== DDB1, DNA damage-binding protein 1, Bos taurus ==

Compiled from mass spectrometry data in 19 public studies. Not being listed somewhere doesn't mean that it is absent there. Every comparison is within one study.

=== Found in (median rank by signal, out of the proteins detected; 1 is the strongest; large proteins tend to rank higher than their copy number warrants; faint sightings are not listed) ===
- anterior pituitary — #270 of 3800 (1 study)
- rumen epithelium — #270 of 3000 (1 study)
- arcuate nucleus — #320 of 4300 (1 study)
- MDBK cells — #320 of 3100 (1 study)
- oocytes — #170 of 840 (1 study)
- testis — #400 of 4400 (1 study)
- MDBK cells (Bos taurus with Caprine alphaherpesvirus 1) — #350 of 3100 (1 study)
- kidney — #460 of 5200 (1 study)
- blastocyst — #390 of 2300 (1 study)
- granulosa cells — #590 of 4100 (1 study)
- endometrial epithelial cells — #400 of 1700 (1 study)
- liver — #310 of 720 (1 study)
- corpus luteum — #500 of 1700 (1 study)
- milk somatic cells — #660 of 1500 (1 study)
- skeletal muscle — #560 of 940 (1 study)
- submandibular gland — #1100 of 3100 (1 study)
- myoblasts — #1600 of 4800 (1 study)
- cumulus cells — #1200 of 2100 (1 study)
- sperm — #1700 of 2500 (1 study)

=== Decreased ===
- heat inactivation after EV depletion vs no heat inactivation, in small extracellular vesicles isolated by ultracentrifugation from foetal bovine serum: 1.7-fold (n=3)
- heat inactivation after EV depletion vs heat inactivation before EV depletion, in small extracellular vesicles isolated by ultracentrifugation from foetal bovine serum: 1.7-fold (n=3)